ZMO1704 (Peptidase S16 lon domain protein) in Zymomonas mobilis

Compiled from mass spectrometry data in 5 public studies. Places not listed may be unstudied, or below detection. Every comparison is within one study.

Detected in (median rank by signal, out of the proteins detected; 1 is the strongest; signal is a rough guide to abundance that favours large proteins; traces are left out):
- cultured cells — no. 910 of 1600 (4 studies, 580 to 1100)

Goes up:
- Zymomonas mobilis ZM4 cultures grown anaerobically | 100% hydrolysate vs minimal medium | 1.8x (n=3)
- Zymomonas mobilis ZM4 cultures grown anaerobically | 0.6 M ethanol vs untreated minimal medium | 1.6x (n=3)
- Zymomonas mobilis ZM4 cultures grown anaerobically | 0.8 M ethanol vs untreated minimal medium | 1.7x (n=3)
- Zymomonas mobilis ZM4 cultures grown anaerobically | 0.1 M isobutanol vs untreated minimal medium | 1.6x (n=4)
- Zymomonas mobilis ZM4 cultures grown anaerobically | 0.15 M isobutanol vs untreated minimal medium | 1.7x (n=4)

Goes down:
- cell pellets of Zymomonas mobilis ZM4 expressing Caulobacter crescentus glycosyl hydrolase GH3 | cellobiose-adapted growth vs glucose growth | 2.7x (n=3)
- Zymomonas mobilis ZM4 cells grown in minimal medium with glucose vs Zymomonas mobilis ZM4 cells grown in rich medium with glucose | minimal vs rich medium, anaerobic, stationary phase | 1.5x (n=3)